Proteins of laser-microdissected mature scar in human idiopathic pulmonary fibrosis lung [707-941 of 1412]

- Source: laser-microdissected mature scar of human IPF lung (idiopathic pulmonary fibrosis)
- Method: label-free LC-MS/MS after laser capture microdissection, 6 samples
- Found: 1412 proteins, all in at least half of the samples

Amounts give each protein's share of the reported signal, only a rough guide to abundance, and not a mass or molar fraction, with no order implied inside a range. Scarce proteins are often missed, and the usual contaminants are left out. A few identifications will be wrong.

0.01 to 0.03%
- A1BG
- ACADM
- ACOT9
- ACTR1A
- ALAD
- ALDH6A1
- ALDH7A1
- ALDOC
- ANP32A
- AP1B1
- AP1G1
- AP2A1
- APEX1
- APOD
- ARF5
- ASS1
- ATIC
- ATP5F1D
- ATP5PD
- ATP6V1E1
- ATP6V1G1
- BAG2
- BLMH
- BLVRA
- BZW1
- C1QB
- C1S
- C8G
- CCT5
- CD9
- CEACAM6
- CHCHD3
- CLTB
- CNPY2
- COPB1
- COPG1
- COX5B
- CPPED1
- CPVL
- CRK
- CRYAB
- CYB5R1
- CYFIP1
- CYRIB
- DCPS
- DCTN1
- DDB1
- DDX1
- DECR1
- DHX15
- DLAT
- DLD
- DNM2
- DYNC1I2
- ECHDC1
- ECHS1
- EFHD2
- EFTUD2
- EHD1
- EIF3B
- EIF3C/EIF3CL
- EIF3D
- EIF3F
- EIF3I
- EIF3L
- EIF4B
- EIF6
- ELOB
- EMD
- EML2
- EPRS1
- ERGIC1
- ERO1A
- ESD
- ESYT2
- ETHE1
- F2
- FARSB
- FASN
- FKBP3
- FLNB
- FLOT1
- FUCA1
- GBE1
- GC
- GCA
- GDI1
- GIMAP4
- GLO1
- GNAS
- GOT1
- GRB2
- GSTK1
- GSTO1
- H6PD
- HARS1
- HDGF
- HEXA
- HLA-DQB1
- HNRNPF
- HNRNPH1
- HNRNPUL1
- HNRNPUL2
- HRG
- IARS1
- ICAM1
- IDH3A
- ILK
- IST1
- ITGA1
- ITGB2
- ITGB5
- ITIH4
- KHDRBS1
- LAMB2
- LGALS7
- LONP1
- LPP
- LRRC47
- MAPRE1
- MAT2A
- MAT2B
- ME2
- MGST3
- MLEC
- MMP9
- MRC1
- MTDH
- MTHFD1
- MYDGF
- NAMPT
- NAPA
- NARS1
- NCKAP1
- NDUFV1
- NID1
- NID2
- NSF
- NSFL1C
- NUDT21
- NUTF2
- PABPC1/PABPC3
- PACSIN2
- PAFAH1B2
- PARVA
- PCMT1
- PDHA1
- PDHB
- PDLIM5
- PECAM1
- PGLS
- PHGDH
- PKP1
- PLEKHO2
- PRMT1
- PSMB5
- PSMB9
- PSMC1
- PSMC2
- PSMC3
- PSMC5
- PSMD1
- PSMD14
- PSMD6
- PSMD8
- PSPC1
- PTGFRN
- PTPN1
- PYCARD
- PYGL
- RAB21
- RAB6A/RAB6B
- RARS1
- RBM3
- RBM39
- RBP4
- RNPEP
- RO60
- RPL29
- RPL30
- RRAS
- RTCB
- RTRAF
- RUVBL1
- RUVBL2
- SACM1L
- SARNP
- SARS1
- SBDS
- SCFD1
- SDHA
- SEC11C
- SEC23A
- SEC31A
- SERPINF1
- SF3A1
- SF3B1
- SF3B2
- SLC25A11
- SLC25A6
- SLC4A1
- SNRPE
- SNRPG/SNRPGP15
- SNX2
- SNX5
- SNX6
- SRSF10
- SUCLG2
- SYNGR2
- TAP2
- TARDBP
- TCIRG1
- THY1
- TIMP3
- TMED2
- TMX1
- TNKS1BP1
- TNS1
- TNXB
- TPD52L2
- TPR
- TRAPPC3
- TRIM28
- TUBB6
- TXNRD1
- U2AF1
- UGGT1
- UGP2
- UQCRC2
- USP5
- VAMP3
- VPS26A
- VWA5A
- WASF2
- XPO1